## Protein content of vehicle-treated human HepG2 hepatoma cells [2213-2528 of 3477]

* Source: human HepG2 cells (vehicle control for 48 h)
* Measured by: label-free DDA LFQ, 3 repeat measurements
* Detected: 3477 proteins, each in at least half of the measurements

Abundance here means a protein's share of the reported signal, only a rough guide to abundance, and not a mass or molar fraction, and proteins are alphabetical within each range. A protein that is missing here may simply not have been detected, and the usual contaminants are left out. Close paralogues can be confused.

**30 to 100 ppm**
ABRACL (Costars family protein ABRACL) [Q9P1F3]; ACADSB (Short/branched chain specific acyl-CoA dehydrogenase, mitochondrial) [P45954]; ACY1 (Aminoacylase-1) [Q03154]; AGFG1 (Arf-GAP domain and FG repeat-containing protein 1) [P52594]; AKAP8L (A-kinase anchor protein 8-like) [Q9ULX6]; AKT1 (RAC-alpha serine/threonine-protein kinase) [P31749]; ALDH5A1 (Succinate-semialdehyde dehydrogenase) [C9J8Q5]; ALG1 (ALG1 chitobiosyldiphosphodolichol beta-mannosyltransferase) [A0A804HKK4]; AMPD2 (AMP deaminase 2) [Q01433]; APOO (MICOS complex subunit MIC26) [Q9BUR5]; AQR (RNA helicase aquarius) [O60306]; ARAP1 (Arf-GAP with Rho-GAP domain, ANK repeat and PH domain-containing protein 1) [Q96P48]; ARHGEF7 (Rho guanine nucleotide exchange factor 7) [B1ALK7]; ARMC10 (Armadillo repeat-containing protein 10) [Q8N2F6]; ARPC1A (Actin-related protein 2/3 complex subunit 1A) [Q92747]; ATP13A1 (Endoplasmic reticulum transmembrane helix translocase) [Q9HD20]; ATP5MF (ATP synthase F(0) complex subunit f, mitochondrial) [P56134]; ATP6 (ATP synthase subunit a) [A6YUU0]; ATRX (Transcriptional regulator ATRX) [P46100]; BAZ1B (Tyrosine-protein kinase BAZ1B) [Q9UIG0]; BRCC3 (Lys-63-specific deubiquitinase BRCC36) [P46736]; C8orf82 (UPF0598 protein C8orf82) [Q6P1X6]; CAMK2D (calcium/calmodulin-dependent protein kinase) [A0A8V8TN88]; CAV2 (Caveolin-2) [P51636]; CD2BP2 (CD2 antigen cytoplasmic tail-binding protein 2) [O95400]; CHERP (Calcium homeostasis endoplasmic reticulum protein) [Q8IWX8]; CHMP2B (Charged multivesicular body protein 2b) [Q9UQN3]; CIAO1 (Probable cytosolic iron-sulfur protein assembly protein CIAO1) [O76071]; CIAO2B (Cytosolic iron-sulfur assembly component 2B) [Q9Y3D0].
CKS1B (Cyclin-dependent kinases regulatory subunit 1) [P61024]; CLPP (ATP-dependent Clp protease proteolytic subunit, mitochondrial) [Q16740]; COPS8 (COP9 signalosome complex subunit 8) [Q99627]; CPSF3 (Cleavage and polyadenylation specificity factor subunit 3) [Q9UKF6]; CPT2 (Carnitine O-palmitoyltransferase 2, mitochondrial) [A0A1B0GV75]; CTTNBP2NL (CTTNBP2 N-terminal-like protein) [Q9P2B4]; CUL3 (Cullin-3) [Q13618]; CWF19L1 (CWF19-like protein 1) [Q69YN2]; CZIB (CXXC motif containing zinc binding protein) [Q9NWV4]; DARS2 (Aspartate--tRNA ligase, mitochondrial) [Q6PI48]; DCUN1D1 (DCN1-like protein 1) [Q96GG9]; DDX54 (ATP-dependent RNA helicase DDX54) [Q8TDD1]; DHX29 (ATP-dependent RNA helicase DHX29) [Q7Z478]; DIAPH2 (Protein diaphanous homolog 2) [A0A1S5UYZ9]; DIDO1 (Death-inducer obliterator 1) [Q9BTC0]; DNAJB6 (DnaJ homolog subfamily B member 6) [O75190]; DNAJC11 (DnaJ homolog subfamily C member 11) [Q9NVH1]; DNMT1 (DNA (cytosine-5)-methyltransferase) [I6L9H2]; DNPH1 (5-hydroxymethyl-dUMP N-hydrolase) [O43598]; DNTTIP2 (Deoxynucleotidyltransferase terminal-interacting protein 2) [Q5QJE6]; ELP1 (Elongator complex protein 1) [A0A6Q8PFN8]; EML3 (Echinoderm microtubule-associated protein-like 3) [Q32P44]; ENDOD1 (Endonuclease domain-containing 1 protein) [O94919]; EP300/CREBBP (Histone acetyltransferase p300) [Q09472]; ERLIN1 (Erlin-1) [O75477]; ESF1 (ESF1 homolog) [Q9H501]; F3 (Tissue factor) [P13726]; FABP4 (Fatty acid-binding protein, adipocyte) [P15090]; FAM114A2 (Protein FAM114A2) [Q9NRY5].
FHL3 (Four and a half LIM domains protein 3) [Q13643]; FLNC (Filamin-C) [Q14315]; GDAP1 (Ganglioside induced differentiation associated protein 1) [B4DIH2]; GNPNAT1 (Glucosamine 6-phosphate N-acetyltransferase) [Q96EK6]; GPKOW (G-patch domain and KOW motifs-containing protein) [Q92917]; GRSF1 (G-rich sequence factor 1) [H0Y8R1]; GSK3B (Glycogen synthase kinase-3 beta) [P49841]; GTF3C1 (General transcription factor 3C polypeptide 1) [Q12789]; GUK1 (Guanylate kinase) [Q16774]; HSPA4L (Heat shock 70 kDa protein 4L) [O95757]; HTRA2 (Serine protease HTRA2, mitochondrial) [O43464]; IFIT2 (Interferon-induced protein with tetratricopeptide repeats 2) [P09913]; IFT25 (Intraflagellar transport protein 25 homolog) [Q9Y547]; ISOC1 (Isochorismatase domain-containing protein 1) [Q96CN7]; JAGN1 (Protein jagunal homolog 1) [Q8N5M9]; KDM3B (Lysine-specific demethylase 3B) [Q7LBC6]; KLC4 (Kinesin light chain 4) [Q9NSK0]; KRT19 (Keratin, type I cytoskeletal 19) [P08727]; LAMTOR3 (Ragulator complex protein LAMTOR3) [Q9UHA4]; LARS2 (Leucine--tRNA ligase, mitochondrial) [Q15031]; LRRC40 (Leucine-rich repeat-containing protein 40) [Q9H9A6]; LRSAM1 (E3 ubiquitin-protein ligase LRSAM1) [Q6UWE0]; LUC7L (Putative RNA-binding protein Luc7-like 1) [Q9NQ29]; LYAR (Cell growth-regulating nucleolar protein) [Q9NX58]; MAN1B1 (Endoplasmic reticulum mannosyl-oligosaccharide 1,2-alpha-mannosidase) [Q9UKM7]; MARK2 (Serine/threonine-protein kinase MARK2) [Q7KZI7]; MGME1 (Mitochondrial genome maintenance exonuclease 1) [Q9BQP7]; MGMT (Methylated-DNA--protein-cysteine methyltransferase) [P16455]; MIEN1 (Migration and invasion enhancer 1) [Q9BRT3].
MPZL1 (Myelin protein zero-like protein 1) [O95297]; MRPL14 (Large ribosomal subunit protein uL14m) [Q6P1L8]; MRPL16 (Large ribosomal subunit protein uL16m) [Q9NX20]; MRPL17 (Large ribosomal subunit protein bL17m) [Q9NRX2]; MRPL30 (Large ribosomal subunit protein uL30m) [Q8TCC3]; MRPL32 (Large ribosomal subunit protein bL32m) [Q9BYC8]; MRPL41 (Large ribosomal subunit protein mL41) [Q8IXM3]; MRPL46 (Large ribosomal subunit protein mL46) [Q9H2W6]; MRPL47 (Large ribosomal subunit protein uL29m) [Q9HD33]; MRPL48 (Large ribosomal subunit protein mL48) [Q96GC5]; MRPS12 (Small ribosomal subunit protein uS12m) [O15235]; MRPS14 (Small ribosomal subunit protein uS14m) [O60783]; MRPS17 (Small ribosomal subunit protein uS17m) [Q9Y2R5]; MSMO1 (Methylsterol monooxygenase 1) [Q15800]; MYCBP (c-Myc-binding protein) [Q99417]; MYO5A (Unconventional myosin-Va) [Q9Y4I1]; NDUFA7 (NADH dehydrogenase [ubiquinone] 1 alpha subcomplex subunit 7) [O95182]; NDUFB11 (NADH dehydrogenase [ubiquinone] 1 beta subcomplex subunit 11, mitochondrial) [Q9NX14]; NGDN (Neuroguidin) [Q8NEJ9]; NMNAT1 (Nicotinamide/nicotinic acid mononucleotide adenylyltransferase 1) [Q9HAN9]; NOL11 (Nucleolar protein 11) [Q9H8H0]; NOL9 (Polynucleotide 5'-hydroxyl-kinase NOL9) [Q5SY16]; NR3C1 (Glucocorticoid receptor) [E5KQF5]; OGA (Protein O-GlcNAcase) [O60502]; OXA1L (Mitochondrial inner membrane protein OXA1L) [Q15070]; PANK4 (4'-phosphopantetheine phosphatase) [Q9NVE7]; PARN (Poly(A)-specific ribonuclease PARN) [A0A494C1K5]; PARP14 (Protein mono-ADP-ribosyltransferase PARP14) [Q460N5]; PCCA (Propionyl-CoA carboxylase alpha chain, mitochondrial) [P05165].
PELO (Protein pelota homolog) [Q9BRX2]; PFDN1 (Prefoldin subunit 1) [O60925]; PGAM5 (Serine/threonine-protein phosphatase PGAM5, mitochondrial) [Q96HS1]; PI4KA (Phosphatidylinositol 4-kinase alpha) [P42356]; PIN4 (Peptidyl-prolyl cis-trans isomerase NIMA-interacting 4) [Q9Y237]; PLBD2 (Putative phospholipase B-like 2) [Q8NHP8]; POLR1C (DNA-directed RNA polymerases I and III subunit RPAC1) [A0A2R8YEY5]; POLR2A (DNA-directed RNA polymerase II subunit RPB1) [P24928]; POLR2C (DNA-directed RNA polymerase II subunit RPB3) [P19387]; PPID (Peptidyl-prolyl cis-trans isomerase D) [Q08752]; PPM1B (Protein phosphatase 1B) [O75688]; PPP1R8 (Nuclear inhibitor of protein phosphatase 1) [Q12972]; PPP2R2A (Serine/threonine-protein phosphatase 2A 55 kDa regulatory subunit B alpha isoform) [P63151]; PPP2R5E (Serine/threonine-protein phosphatase 2A 56 kDa regulatory subunit epsilon isoform) [Q16537]; PPP4R3A (Serine/threonine-protein phosphatase 4 regulatory subunit 3A) [Q6IN85]; PSMD4 (26S proteasome non-ATPase regulatory subunit 4) [P55036]; PTK2 (Focal adhesion kinase 1) [Q05397]; PTPN11 (Tyrosine-protein phosphatase non-receptor type 11) [Q06124]; PTPRF (Receptor-type tyrosine-protein phosphatase F) [P10586]; PUM1 (Pumilio homolog 1) [Q14671]; PYCR3 (Pyrroline-5-carboxylate reductase 3) [Q53H96]; Q96DP0 (cDNA FLJ31479 fis, clone NT2NE2001634, moderately similar to NADH-UBIQUINONE OXIDOREDUCTASE 9 KD SUBUNIT); QDPR (Dihydropteridine reductase) [P09417]; QKI (KH domain-containing RNA-binding protein QKI) [Q96PU8]; RAB11FIP5 (Rab11 family-interacting protein 5) [Q9BXF6]; RAB21 (Ras-related protein Rab-21) [Q9UL25]; RAD21 (Double-strand-break repair protein rad21 homolog) [O60216]; RBM22 (Pre-mRNA-splicing factor RBM22) [Q9NW64]; RGS10 (Regulator of G-protein signaling 10) [O43665].
RIPK1 (Receptor-interacting serine/threonine-protein kinase 1) [Q13546]; RNASEH2A (Ribonuclease H2 subunit A) [O75792]; RPS6KA1 (Ribosomal protein S6 kinase alpha-1) [Q15418]; RRAGA/RRAGB (Ras-related GTP-binding protein A) [Q7L523]; RRP1B (Ribosomal RNA processing protein 1 homolog B) [Q14684]; SAMM50 (Sorting and assembly machinery component 50 homolog) [Q9Y512]; SCO1 (Protein SCO1 homolog, mitochondrial) [O75880]; SCPEP1 (Retinoid-inducible serine carboxypeptidase) [Q9HB40]; SCRN2 (Secernin-2) [Q96FV2]; SEC16A (Protein transport protein sec16) [A0A8I5KPG1]; SEPTIN10 (Septin-10) [Q9P0V9]; SEPTIN6 (Septin-6) [Q14141]; SLC35B2 (Adenosine 3'-phospho 5'-phosphosulfate transporter 1) [Q8TB61]; SMARCC1 (SWI/SNF complex subunit SMARCC1) [Q92922]; SMARCE1 (SWI/SNF-related matrix-associated actin-dependent regulator of chromatin subfamily E member 1) [A0A2R8Y855]; SQLE (Squalene monooxygenase) [Q14534]; SRC (Proto-oncogene tyrosine-protein kinase Src) [P12931]; SSR3 (Translocon-associated protein subunit gamma) [Q9UNL2]; SSU72 (RNA polymerase II subunit A C-terminal domain phosphatase SSU72) [Q9NP77]; STAT3 (Signal transducer and activator of transcription 3) [P40763]; STX7 (Syntaxin-7) [O15400]; SUN1 (SUN domain-containing protein 1) [O94901]; TACO1 (Translational activator of cytochrome c oxidase 1) [Q9BSH4]; TCEAL4 (Transcription elongation factor A protein-like 4) [Q96EI5]; TCF25 (Ribosome quality control complex subunit TCF25) [Q9BQ70]; THOC1 (THO complex subunit 1) [Q96FV9]; TMED4 (Transmembrane emp24 domain-containing protein 4) [Q7Z7H5]; TP53RK (EKC/KEOPS complex subunit TP53RK) [Q96S44]; TRNT1 (CCA tRNA nucleotidyltransferase 1, mitochondrial) [Q96Q11].
TRPV2 (Transient receptor potential cation channel subfamily V member 2) [Q9Y5S1]; TUBA4A (Tubulin alpha-4A chain) [P68366]; TXN2 (Thioredoxin, mitochondrial) [Q99757]; UBE4B (Ubiquitin conjugation factor E4 B) [O95155]; UBQLN1 (Ubiquilin-1) [Q9UMX0]; UQCC1 (Ubiquinol-cytochrome c reductase complex assembly factor 1) [Q9NVA1]; UTP14A (U3 small nucleolar RNA-associated protein 14 homolog A) [Q9BVJ6]; UTP6 (U3 small nucleolar RNA-associated protein 6 homolog) [Q9NYH9]; VCPIP1 (Deubiquitinating protein VCPIP1) [Q96JH7]; VPS11 (Vacuolar protein sorting-associated protein 11 homolog) [B7Z879]; VPS45 (Vacuolar protein sorting 45 homolog) [A0A8V8TMG7]; WAPL (Wings apart-like protein homolog) [Q7Z5K2]; WDR11 (WD repeat-containing protein 11) [Q9BZH6]; WDR36 (WD repeat-containing protein 36) [Q8NI36]; WNK1 (Serine/threonine-protein kinase WNK1) [Q9H4A3]; XRCC1 (DNA repair protein XRCC1) [P18887]; YARS2 (Tyrosine--tRNA ligase, mitochondrial) [Q9Y2Z4]; YLPM1 (YLP motif-containing protein 1) [P49750]; YY1 (Transcriptional repressor protein YY1) [P25490].

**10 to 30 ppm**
AARSD1 (Alanyl-tRNA editing protein Aarsd1) [Q9BTE6]; ACSF3 (Malonate--CoA ligase ACSF3, mitochondrial) [Q4G176]; ADAM10 (Disintegrin and metalloproteinase domain-containing protein 10) [O14672]; ADAM9 (ADAM metallopeptidase domain 9) [F8WC54]; AKR1C1/AKR1C2 (Aldo-keto reductase family 1 member C1) [Q04828]; ALG12 (Dol-P-Man:Man(7)GlcNAc(2)-PP-Dol alpha-1,6-mannosyltransferase) [Q9BV10]; ARFGAP2 (ADP-ribosylation factor GTPase-activating protein 2) [Q8N6H7]; ARL1 (ADP-ribosylation factor-like protein 1) [P40616]; ASCC3 (Activating signal cointegrator 1 complex subunit 3) [Q8N3C0]; BABAM1 (BRISC and BRCA1-A complex member 1) [Q9NWV8]; BABAM2 (BRISC and BRCA1-A complex member 2) [Q9NXR7]; BCL10 (B-cell lymphoma/leukemia 10) [O95999]; CBS (Cystathionine beta-synthase) [P35520]; CD81 (CD81 antigen) [P60033]; CDK4 (Cyclin-dependent kinase 4) [P11802]; CISD2 (CDGSH iron-sulfur domain-containing protein 2) [Q8N5K1]; CLPTM1L (Lipid scramblase CLPTM1L) [Q96KA5]; CNOT1 (CCR4-NOT transcription complex subunit 1) [A5YKK6].
CTCF (Transcriptional repressor CTCF) [P49711]; CYB561A3 (Lysosomal membrane ascorbate-dependent ferrireductase CYB561A3) [Q8NBI2]; DCK (Deoxycytidine kinase) [P27707]; DNAJB12 (DnaJ homolog subfamily B member 12) [Q9NXW2]; DNAJC2 (DnaJ homolog subfamily C member 2) [Q99543]; DPAGT1 (UDP-N-acetylglucosamine--dolichyl-phosphate N-acetylglucosaminephosphotransferase) [A0A1W2PPC6]; DUSP12 (Dual specificity protein phosphatase 12) [Q9UNI6]; EFEMP1 (EGF-containing fibulin-like extracellular matrix protein 1) [A0A0S2Z4F1]; EIPR1 (EARP and GARP complex-interacting protein 1) [Q53HC9]; EMC7 (Endoplasmic reticulum membrane protein complex subunit 7) [Q9NPA0]; EXOSC10 (Exosome complex component 10) [Q01780]; FLYWCH2 (FLYWCH family member 2) [Q96CP2]; GNB4 (Guanine nucleotide-binding protein subunit beta-4) [Q9HAV0]; GOLGA3 (Golgin A3) [A0A8I5KQ98]; GPC1 (Glypican-1) [P35052]; GSTT2B (glutathione transferase) [Q6ICJ4]; GTF3C3 (General transcription factor 3C polypeptide 3) [Q9Y5Q9]; HSPA1B/HSPA1A (Heat shock 70 kDa protein 1B) [P0DMV9].
HYPK (Huntingtin-interacting protein K) [Q9NX55]; KDELR1 (ER lumen protein-retaining receptor 1) [P24390]; KYAT3 (Kynurenine--oxoglutarate transaminase 3) [Q6YP21]; LEO1 (RNA polymerase-associated protein LEO1) [Q8WVC0]; LPCAT1 (Lysophosphatidylcholine acyltransferase 1) [Q8NF37]; MBD3 (Methyl-CpG-binding domain protein 3) [O95983]; MFF (Mitochondrial fission factor) [Q9GZY8]; MRPL28 (Large ribosomal subunit protein bL28m) [Q13084]; MRPL43 (Large ribosomal subunit protein mL43) [Q8N983]; MRPS2 (Small ribosomal subunit protein uS2m) [Q9Y399]; MRPS23 (Small ribosomal subunit protein mS23) [Q9Y3D9]; MRPS24 (Small ribosomal subunit protein uS3m) [Q96EL2]; MRPS5 (Small ribosomal subunit protein uS5m) [P82675]; NADSYN1 (Glutamine-dependent NAD(+) synthetase) [Q6IA69]; NDUFA11 (NADH dehydrogenase [ubiquinone] 1 alpha subcomplex subunit 11) [Q86Y39]; NDUFB3 (NADH dehydrogenase [ubiquinone] 1 beta subcomplex subunit 3) [O43676]; NDUFB8 (NADH dehydrogenase [ubiquinone] 1 beta subcomplex subunit 8, mitochondrial) [O95169]; NECAP2 (Adaptin ear-binding coat-associated protein 2) [Q9NVZ3].
NMD3 (60S ribosomal export protein NMD3) [Q96D46]; NOC4L (Nucleolar complex protein 4 homolog) [Q9BVI4]; NOL3 (Nucleolar protein 3) [O60936]; NOP16 (Nucleolar protein 16) [Q9Y3C1]; NT5DC1 (5'-nucleotidase domain-containing protein 1) [Q5TFE4]; NUP133 (Nuclear pore complex protein Nup133) [Q8WUM0]; NUP43 (Nucleoporin Nup43) [Q8NFH3]; OSGEP (tRNA N6-adenosine threonylcarbamoyltransferase) [Q9NPF4]; PCCB (Propionyl-CoA carboxylase beta chain, mitochondrial) [P05166]; PFDN5 (Prefoldin subunit 5) [Q99471]; PML (Protein PML) [P29590]; POLR2I (DNA-directed RNA polymerase II subunit RPB9) [P36954]; PQBP1 (Polyglutamine-binding protein 1) [O60828]; PRCP (Lysosomal Pro-X carboxypeptidase) [P42785]; PSMG2 (Proteasome assembly chaperone 2) [Q969U7]; PTBP3 (Polypyrimidine tract-binding protein 3) [O95758]; PTPN14 (Tyrosine-protein phosphatase non-receptor type 14) [Q15678]; PTPN23 (Tyrosine-protein phosphatase non-receptor type 23) [Q9H3S7].
QPCTL (Glutaminyl-peptide cyclotransferase-like protein) [Q9NXS2]; RAB5A (Ras-related protein Rab-5A) [P20339]; RAB8B (Ras-related protein Rab-8B) [Q92930]; RBCK1 (RanBP-type and C3HC4-type zinc finger-containing protein 1) [Q9BYM8]; RBFOX2 (RNA binding protein fox-1 homolog 2) [O43251]; RBM17 (Splicing factor 45) [Q96I25]; RFC2 (Replication factor C subunit 2) [P35250]; RNMT (mRNA cap guanine-N(7) methyltransferase) [O43148]; RPRD2 (Regulation of nuclear pre-mRNA domain-containing protein 2) [Q5VT52]; RPS27L (Ribosomal protein eS27-like) [Q71UM5]; RRP1 (Ribosomal RNA processing protein 1 homolog A) [P56182]; RTCA (RNA 3'-terminal phosphate cyclase) [O00442]; SAFB (Scaffold attachment factor B1) [Q15424]; SART3 (Spliceosome associated factor 3, U4/U6 recycling protein) [Q15020]; SCAF4 (SR-related and CTD-associated factor 4) [O95104]; SEPHS1 (Selenide, water dikinase 1) [P49903]; SERF2 (Small EDRK-rich factor 2) [P84101]; SIGMAR1 (Sigma non-opioid intracellular receptor 1) [Q99720].
SIN3A (Paired amphipathic helix protein Sin3a) [Q96ST3]; SLC27A4 (Long-chain fatty acid transport protein 4) [Q6P1M0]; SLC30A1 (Proton-coupled zinc antiporter SLC30A1) [Q9Y6M5]; SLC30A7 (Zinc transporter 7) [Q8NEW0]; SLC38A1 (Sodium-coupled neutral amino acid symporter 1) [Q9H2H9]; SMARCB1 (SWI/SNF-related matrix-associated actin-dependent regulator of chromatin subfamily B member 1) [Q12824]; SMARCD2 (SWI/SNF related BAF chromatin remodeling complex subunit D2) [J3KMX2]; SMNDC1 (Survival of motor neuron-related-splicing factor 30) [O75940]; SPECC1L (Cytospin-A) [Q69YQ0]; SPRYD4 (SPRY domain-containing protein 4) [Q8WW59]; STAG2 (Cohesin subunit SA-2) [Q8N3U4]; STAT5B (Signal transducer and activator of transcription) [A0A8V8TP00]; SUPV3L1 (ATP-dependent RNA helicase SUPV3L1, mitochondrial) [Q8IYB8]; SYMPK (Symplekin) [Q92797]; SYVN1 (E3 ubiquitin-protein ligase synoviolin) [Q86TM6]; TDRKH (Tudor and KH domain-containing protein) [Q9Y2W6]; TMEM165 (Putative divalent cation/proton antiporter TMEM165) [Q9HC07]; TRIR (Telomerase RNA component interacting RNase) [Q9BQ61].
TTYH3 (Protein tweety homolog 3) [Q9C0H2]; UBA5 (Ubiquitin-like modifier-activating enzyme 5) [Q9GZZ9]; UBE2V2 (Ubiquitin-conjugating enzyme E2 variant 2) [Q15819]; UBE3A (Ubiquitin-protein ligase E3A) [Q05086]; UBL7 (Ubiquitin-like protein 7) [Q96S82]; UBQLN4 (Ubiquilin-4) [Q9NRR5]; UBXN7 (UBX domain-containing protein 7) [O94888]; UQCC2 (Ubiquinol-cytochrome c reductase complex assembly factor 2) [Q9BRT2]; VPS18 (Vacuolar protein sorting-associated protein 18 homolog) [Q9P253]; VWA8 (von Willebrand factor A domain-containing protein 8) [A3KMH1]; WBP11 (WW domain-binding protein 11) [Q9Y2W2]; YIPF5 (Protein YIPF5) [Q969M3]; YTHDC1 (YTH domain-containing protein 1) [Q96MU7]; YTHDF1 (YTH domain-containing family protein 1) [Q9BYJ9]; ZW10 (Centromere/kinetochore protein zw10 homolog) [O43264].